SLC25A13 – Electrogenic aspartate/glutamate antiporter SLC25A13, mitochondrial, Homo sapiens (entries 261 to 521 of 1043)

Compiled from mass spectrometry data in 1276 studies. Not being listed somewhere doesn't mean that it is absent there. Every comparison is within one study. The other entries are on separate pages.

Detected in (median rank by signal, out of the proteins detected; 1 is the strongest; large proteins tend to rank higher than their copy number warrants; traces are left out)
- SUM159PT cells  no. 910 of 5500 (5 studies, 740 to 1600)
- LM3 cells  no. 900 of 5300 (1 study)
- dermal microvascular endothelial cells  no. 1000 of 6700 (2 studies, 900 to 1100)
- SK-N-SH cells (Homo sapiens with Severe acute respiratory syndrome coronavirus 2)  no. 840 of 4600 (1 study)
- colon  no. 810 of 4300 (7 studies, 680 to 2000)
- ovarian clear cell carcinoma cells  no. 970 of 6100 (1 study)
- colon organoids  no. 910 of 5400 (2 studies, 380 to 1400)
- Panc-1 cells  no. 950 of 5900 (7 studies, 190 to 2100)
- HEK293 cells  no. 940 of 5700 (50 studies, middle half 790 to 1200)
- HUVEC-CS cells  no. 960 of 5900 (1 study)
- iPSC-derived cortical neurons  no. 930 of 5500 (2 studies, 310 to 1500)
- EA.hy926 cells  no. 1100 of 7900 (2 studies, 900 to 1300)
- pancreas  no. 850 of 4500 (5 studies, 720 to 1100)
- EBC-1 cells  no. 900 of 5000 (2 studies, 820 to 980)
- 1BR3-hTERT cells  no. 1100 of 7400 (1 study)
- iPSC-derived astrocytes (Homo sapiens with JC polyomavirus)  no. 1100 of 7600 (1 study)
- MDA-MB-435 cells  no. 570 of 2000 (1 study)
- adrenal medulla  no. 630 of 2400 (1 study)
- RD cells (Homo sapiens with Enterovirus A71)  no. 660 of 2600 (1 study)
- iPSC-derived macrophages  no. 870 of 4500 (4 studies, 650 to 1200)
- SKOV3-IP1 cells  no. 1000 of 6300 (1 study)
- glioblastoma cells  no. 920 of 5000 (6 studies, 490 to 1100)
- Expi293F cells  no. 760 of 3400 (1 study)
- kidney organoids  no. 850 of 4200 (1 study)
- SNU-387 cells  no. 1000 of 6300 (2 studies, 810 to 1300)
- NCH82 cells  no. 680 of 2600 (1 study)
- MDA-MB-468 cells  no. 990 of 5600 (5 studies, 690 to 1300)
- KM12SM cells  no. 1100 of 6700 (1 study)
- C-28/I2 cells  no. 820 of 3800 (1 study)
- hepatic progenitor cells  no. 770 of 3400 (1 study)
- pericytes  no. 1100 of 6500 (1 study)
- limbal epithelial stem cells  no. 860 of 4100 (1 study)
- thyroid  no. 630 of 2200 (1 study)
- brain organoids (Homo sapiens with Oropouche virus)  no. 970 of 5200 (1 study)
- iPSC-derived astrocytes  no. 1100 of 6800 (4 studies, 460 to 1800)
- Mast97 cells  no. 1300 of 8700 (1 study)
- MIA PaCa-2 cells  no. 1000 of 5600 (8 studies, middle half 900 to 1400)
- trophectoderm-like cells  no. 1300 of 8600 (1 study)
- HT-29 cells  no. 1100 of 7100 (6 studies, 430 to 1600)
- H1299 cells  no. 1200 of 7300 (3 studies, 520 to 1400)
- KM12 cells  no. 1000 of 5500 (2 studies, 680 to 1400)
- GP2d cells  no. 1100 of 6200 (1 study)
- PC-3 cells  no. 1100 of 5800 (10 studies, middle half 900 to 1500)
- SU-DIPGXIII cells  no. 710 of 2600 (1 study)
- neural stem cell spheroids  no. 710 of 2600 (1 study)
- kidney tubular epithelial cells  no. 1300 of 9200 (1 study)
- PSN1 cells  no. 1300 of 8900 (1 study)
- neural progenitor cells  no. 1100 of 6500 (4 studies, 740 to 2300)
- DAOY cells  no. 1100 of 5900 (2 studies, 970 to 1200)
- colon goblet cells  no. 1200 of 6800 (1 study)
- cardiac microtissue  no. 810 of 3300 (1 study)
- glioma stem cells  no. 1200 of 7000 (3 studies, 850 to 1600)
- colorectal tumor  no. 890 of 4000 (5 studies, 610 to 2100)
- MCF-7 cells  no. 920 of 4200 (33 studies, middle half 630 to 1100)
- blastocyst  no. 1100 of 5800 (1 study)
- HAP1 cells  no. 1200 of 7100 (11 studies, middle half 730 to 1400)
- JHOC-5 cells  no. 1200 of 6900 (2 studies, 1100 to 1200)
- HSMM-C3 cells  no. 910 of 4100 (1 study)
- ARPE-19 cells  no. 1200 of 6600 (2 studies, 1000 to 1300)
- naive pluripotent stem cells  no. 940 of 4300 (1 study)
- thyroid gland  no. 900 of 4000 (3 studies, 840 to 900)
- ACHN cells  no. 840 of 3400 (1 study)
- soleus muscle  no. 1100 of 5800 (1 study)
- fibroblasts (Homo sapiens with human cytomegalovirus)  no. 1200 of 6600 (1 study)
- brainstem  no. 920 of 4000 (1 study)
- HK-2 cells (Homo sapiens with Severe acute respiratory syndrome coronavirus 2)  no. 950 of 4300 (1 study)
- HPAF-II cells  no. 750 of 2700 (3 studies, 700 to 1600)
- QBI-293 cells  no. 1200 of 7000 (1 study)
- A375 cells  no. 1100 of 5900 (12 studies, middle half 940 to 1300)
- A-498 cells  no. 1100 of 5300 (2 studies, 990 to 1100)
- 1321N1 cells  no. 1500 of 11000 (1 study)
- NB4 cells  no. 1000 of 4900 (2 studies, 830 to 1200)
- DKFZ-BT66 cells  no. 1100 of 5700 (1 study)
- H226 cells  no. 820 of 3100 (1 study)
- RKO cells  no. 1100 of 5200 (9 studies, middle half 1000 to 1600)
- oocytes  no. 640 of 1900 (1 study)
- exocrine pancreas  no. 1100 of 5800 (2 studies, 1000 to 1200)
- SW1990 cells  no. 1200 of 7000 (1 study)
- skin organoid epidermis  no. 1200 of 7100 (1 study)
- iPSC-derived microglia  no. 1000 of 4800 (4 studies, 640 to 1700)
- cardiac organoids  no. 1100 of 5200 (2 studies, 870 to 1300)
- intrahepatic cholangiocarcinoma cell lines  no. 760 of 2700 (1 study)
- NCI-H2030 cells  no. 1100 of 5600 (2 studies, 1100 to 1200)
- brain  no. 1000 of 4700 (5 studies, 180 to 1600)
- motor cortex  no. 830 of 3000 (1 study)
- gastric tumor tissue  no. 580 of 1500 (1 study)
- colorectal cancer organoids  no. 1000 of 4600 (4 studies, 600 to 1400)
- mammary xenograft tumor (Homo sapiens with Mus musculus)  no. 1400 of 8100 (1 study)
- pancreatic stroma  no. 680 of 2000 (1 study)
- IMR-32 cells  no. 850 of 3200 (1 study)
- 2102Ep cells  no. 870 of 3200 (1 study)
- QH cells  no. 920 of 3500 (1 study)
- MAST109 cells  no. 1400 of 8700 (1 study)
- meninges  no. 810 of 2800 (2 studies, 460 to 1200)
- PL45 cells  no. 770 of 2500 (1 study)
- gingival epithelial cells  no. 520 of 1100 (1 study)
- HPNE cells  no. 1100 of 4900 (1 study)
- Huh7 cells (Homo sapiens with Zika virus)  no. 660 of 1800 (1 study)
- NUGC cells  no. 740 of 2200 (1 study)
- lung tumor  no. 1100 of 4700 (5 studies, 600 to 1100)
- IMR-90 cells  no. 1300 of 7500 (1 study)
- epidermal keratinocytes  no. 910 of 3400 (2 studies, 540 to 1300)
- osteoblasts  no. 1300 of 7100 (1 study)
- breast  no. 1200 of 5900 (3 studies, 1200 to 1500)
- A549-ACE2 cells (Homo sapiens with Severe acute respiratory syndrome coronavirus 2)  no. 1200 of 5700 (3 studies, 890 to 2000)
- SK-OV-3 cells  no. 1100 of 4800 (3 studies, 870 to 1700)
- HaCaT cells (Homo sapiens with Human alphaherpesvirus 1)  no. 1200 of 5800 (1 study)
- renal proximal tubular epithelial cells  no. 1400 of 7500 (1 study)
- pancreatic ductal adenocarcinoma xenograft (Homo sapiens with Mus musculus)  no. 840 of 2800 (1 study)
- MDA-MB-415 cells  no. 1000 of 4000 (1 study)
- NCM460 cells  no. 580 of 1300 (1 study)
- ERα-CALUX cells  no. 1100 of 4700 (1 study)
- teratoma  no. 930 of 3400 (1 study)
- Capan-2 cells  no. 780 of 2400 (3 studies, 770 to 1100)
- HT-1080 cells  no. 1100 of 5000 (5 studies, 690 to 1500)
- monocyte-derived macrophages  no. 1100 of 5000 (8 studies, middle half 1100 to 1500)
- SKM-1 cells  no. 1200 of 6000 (1 study)
- podocytes  no. 830 of 2700 (2 studies, 790 to 880)
- MKN cells  no. 760 of 2200 (1 study)
- MDA-MB-231-LM2 cells  no. 1200 of 5600 (1 study)
- HUVEC  no. 1300 of 6300 (6 studies, 650 to 2600)
- BT40 cells  no. 1100 of 4600 (1 study)
- skeletal muscle fibers  no. 860 of 2800 (2 studies, 790 to 930)
- iPSC-derived retinal pigment epithelium  no. 1400 of 7600 (1 study)
- glomeruli  no. 1000 of 4000 (2 studies, 960 to 1100)
- iPSC-derived midbrain dopaminergic neurons  no. 1400 of 6800 (2 studies, 1200 to 1600)
- cultured breast cell line  no. 1400 of 6900 (1 study)
- amniotic fluid cells  no. 860 of 2700 (1 study)
- CuFi-5 cells  no. 1000 of 3700 (1 study)
- fibroblasts (Homo sapiens with Human betaherpesvirus 5)  no. 1400 of 6900 (1 study)
- renal proximal tubular epithelial cells (Homo sapiens with BK polyomavirus)  no. 1400 of 7500 (1 study)
- RCC4 cells  no. 1300 of 6300 (1 study)
- stem cell-derived cardiomyocyte aggregates  no. 1000 of 4000 (1 study)
- NCI-H292 cells  no. 1300 of 6000 (1 study)
- pancreatic tumor  no. 1200 of 5100 (4 studies, 860 to 2800)
- Calu-3 cells  no. 1400 of 7400 (2 studies, 540 to 2300)
- Huh7 cells (Homo sapiens with Poliovirus)  no. 710 of 1800 (1 study)
- WM-266-4 cells  no. 830 of 2500 (1 study)
- DU145 cells  no. 1300 of 6200 (2 studies, 1100 to 1600)
- HaCaT cells  no. 1100 of 3900 (7 studies, 470 to 1300)
- bronchoalveolar lavage fluid  no. 1100 of 4600 (1 study)
- 786-O cells  no. 730 of 1900 (2 studies, 570 to 900)
- OECM-1 cells  no. 1400 of 6700 (1 study)
- Calu-3 cells (Homo sapiens with Severe acute respiratory syndrome coronavirus 2)  no. 1500 of 7400 (4 studies, 590 to 2400)
- heart left ventricle  no. 1300 of 5500 (3 studies, 340 to 2400)
- HD-MB03 cells  no. 1100 of 4300 (2 studies, 1000 to 1200)
- macrophages  no. 1000 of 3600 (2 studies, 840 to 1200)
- HFFF2 cells (Homo sapiens with Human betaherpesvirus 5)  no. 1400 of 6800 (1 study)
- stem cell-derived islets  no. 1200 of 4700 (1 study)
- intestinal organoid monolayers (Homo sapiens with microbial community)  no. 1400 of 6300 (1 study)
- U1 cells (Homo sapiens with Human immunodeficiency virus 1)  no. 1400 of 6400 (1 study)
- Patu-T cells  no. 900 of 2800 (1 study)
- esophagus  no. 1200 of 4600 (4 studies, 640 to 1400)
- HBEC3-KT cells  no. 1200 of 4600 (1 study)
- skin tumor  no. 1400 of 6500 (1 study)
- endothelial colony forming cells  no. 1600 of 8300 (1 study)
- pericytes (Homo sapiens with Human immunodeficiency virus 1 with Severe acute respiratory syndrome coronavirus 2)  no. 1400 of 6500 (1 study)
- LNCaP-abl cells  no. 760 of 1900 (1 study)
- colon mucosa  no. 1100 of 3700 (4 studies, 850 to 1100)
- A549-ACE2 cells  no. 1300 of 5700 (3 studies, 860 to 1900)
- AGS cells  no. 1300 of 5300 (3 studies, 1200 to 1400)
- CD4+ T cells  no. 1500 of 7700 (2 studies, 680 to 2400)
- LS174T cells  no. 1200 of 4700 (2 studies, 910 to 1500)
- Hs 578T cells  no. 1300 of 5800 (1 study)
- RPTEC/TERT1 cells  no. 1000 of 3300 (2 studies, 960 to 1100)
- colorectal adenoma  no. 1300 of 5200 (2 studies, 1000 to 1500)
- rectal cancer  no. 1100 of 4000 (1 study)
- pericytes (Homo sapiens with Severe acute respiratory syndrome coronavirus 2)  no. 1400 of 6500 (1 study)
- SCC-25 cells  no. 1000 of 3300 (1 study)
- glioblastoma primary cells  no. 1000 of 3200 (1 study)
- transplanted colon organoids  no. 1200 of 4700 (1 study)
- placental villi (Homo sapiens with Zika virus)  no. 1000 of 3200 (1 study)
- exocrine pancreas parenchyma  no. 890 of 2500 (1 study)
- RPE1 cells  no. 1100 of 3500 (2 studies, 900 to 1200)
- luminal progenitor cells  no. 1400 of 5800 (1 study)
- glioblastoma stem cells  no. 980 of 2900 (2 studies, 460 to 1500)
- temporal artery  no. 1200 of 4200 (1 study)
- VL-17A cells  no. 1400 of 6100 (1 study)
- epidermis  no. 830 of 2100 (4 studies, 670 to 1400)
- ileum  no. 1100 of 3500 (1 study)
- cerebral cortex  no. 1400 of 5500 (4 studies, 1200 to 3000)
- midbrain organoids  no. 1400 of 6300 (1 study)
- LX-2 cells  no. 1600 of 7300 (2 studies, 1300 to 1800)
- MV4-11 cells  no. 1600 of 7000 (4 studies, 1400 to 2000)
- AC16 cells  no. 1500 of 6500 (2 studies, 1300 to 1700)
- cancer cell lines  no. 1500 of 6900 (2 studies, 660 to 2400)
- AML blasts  no. 1400 of 5800 (2 studies, 1300 to 1500)
- differentiated SH-SY5Y cells  no. 680 of 1300 (1 study)
- SK-MEL-147 cells  no. 1700 of 8000 (1 study)
- sperm  no. 1100 of 3300 (8 studies, middle half 920 to 1300)
- HFF-1 cells (Homo sapiens with Human betaherpesvirus 5)  no. 1300 of 5100 (1 study)
- Caki-2 cells  no. 1100 of 3300 (1 study)
- sputum  no. 880 of 2200 (2 studies, 340 to 1400)
- duodenum  no. 690 of 1300 (2 studies, 530 to 850)
- OCI cells  no. 1000 of 2900 (1 study)
- HFFF-TERT fibroblasts (Homo sapiens with Human betaherpesvirus 5)  no. 1600 of 7000 (2 studies)
- HL-60 cells  no. 1400 of 5500 (4 studies, 750 to 1700)
- HK-2 cells  no. 1300 of 4600 (2 studies, 960 to 1600)
- substantia nigra  no. 1300 of 4800 (3 studies, 450 to 1700)
- EGI-1 cells  no. 1400 of 5800 (1 study)
- BPH1 cells  no. 760 of 1600 (1 study)
- glomerulus  no. 1000 of 2900 (2 studies)
- H1975 cells  no. 1000 of 3000 (1 study)
- A431 cells  no. 1500 of 6200 (4 studies, 1300 to 1600)
- lung  no. 1300 of 4700 (7 studies, 820 to 4700)
- placental villi  no. 1100 of 3200 (1 study)
- WPMY-1 cells  no. 1100 of 3100 (1 study)
- DLD-1 cells  no. 1200 of 3800 (9 studies, middle half 1000 to 1400)
- Hs 766T cells  no. 1000 of 2700 (1 study)
- metastatic tumor  no. 880 of 2100 (1 study)
- KG-1 cells  no. 1500 of 6000 (1 study)
- BLM cells  no. 1700 of 7700 (1 study)
- RS4;11 cells  no. 1500 of 5800 (1 study)
- HEL92.1.7 cells  no. 1500 of 5800 (1 study)
- neuroepithelial stem cells  no. 1100 of 3200 (1 study)
- N/TERT keratinocytes  no. 1400 of 4700 (1 study)
- THP-1 cells (Homo sapiens with Semliki Forest virus)  no. 1400 of 4900 (1 study)
- Ramos cells  no. 1300 of 4500 (5 studies, 760 to 2200)
- blood outgrowth endothelial cells  no. 1800 of 8300 (1 study)
- pancreatic cancer cells  no. 1600 of 6300 (3 studies, 350 to 3000)
- U937 cells  no. 1500 of 5800 (5 studies, 1000 to 2500)
- HFF-1 cells  no. 1700 of 7200 (2 studies, 1600 to 1800)
- skeletal muscle myotubes  no. 1200 of 3400 (2 studies, 1000 to 1300)
- HCC827 cells  no. 1300 of 4500 (2 studies, 400 to 2300)
- hippocampal graft (Homo sapiens with Mus musculus)  no. 1800 of 7600 (1 study)
- BT-20 cells  no. 1600 of 6000 (2 studies, 1400 to 1800)
- PC-3 and PC-3M cells  no. 1000 of 2600 (1 study)
- MDA-MB-231 cells  no. 1400 of 4600 (34 studies, middle half 910 to 1700)
- Ewing sarcoma cells  no. 1800 of 7300 (1 study)
- RERF-LC-KJ cells  no. 1200 of 3300 (1 study)
- appendix  no. 930 of 2000 (1 study)
- RPMI-8226 cells  no. 1400 of 4900 (3 studies, 1100 to 2800)
- LN-18 cells  no. 980 of 2300 (1 study)
- ME-1 cells  no. 1600 of 5800 (1 study)
- cerebellum  no. 1300 of 3700 (4 studies, 530 to 2600)
- Kasumi-1 cells  no. 1600 of 5900 (1 study)
- H460 cells  no. 1400 of 4800 (2 studies, 1300 to 1500)
- PLB-985 cells  no. 1600 of 5900 (1 study)
- high-grade glioma  no. 1200 of 3500 (2 studies, 1100 to 1400)
- HMy2.C1R cells  no. 1800 of 7700 (1 study)
- keratinocytes  no. 1300 of 4100 (6 studies, 680 to 2200)
- ML-2 cells  no. 1600 of 5800 (1 study)
- A375R cells  no. 1600 of 5600 (1 study)
- astrocytes  no. 1300 of 4000 (3 studies, 720 to 1600)
- peripheral blood leukemia cells  no. 1600 of 5600 (3 studies, 1300 to 2100)
- H292 cells  no. 880 of 1700 (1 study)
- bone marrow mesenchymal stem cells  no. 1600 of 5500 (2 studies, 1400 to 1800)
- THP-1 cells  no. 1700 of 5900 (13 studies, middle half 1500 to 2400)
- umbilical vein endothelial cells  no. 1600 of 5600 (4 studies, 1300 to 3800)
- meningioma  no. 700 of 1100 (1 study)
- MOLM-13 cells  no. 1700 of 5800 (3 studies, 1200 to 1700)
- urothelial cells (Homo sapiens with BK polyomavirus)  no. 1900 of 7500 (1 study)
- urothelial cells  no. 1900 of 7500 (1 study)
- sonicate fluid  no. 1100 of 2700 (1 study)
- PL-21 cells  no. 1700 of 5700 (1 study)
- pancreatic stellate cells  no. 1400 of 4200 (1 study)
- OCI-AML3 cells  no. 1600 of 5100 (2 studies, 1400 to 1800)
- TIG-3 cells  no. 1800 of 6700 (1 study)
- SD-1 cells  no. 1700 of 5700 (1 study)
- Caki-1 cells  no. 1200 of 2800 (2 studies, 950 to 1400)
- heart  no. 1300 of 3500 (4 studies, 250 to 2500)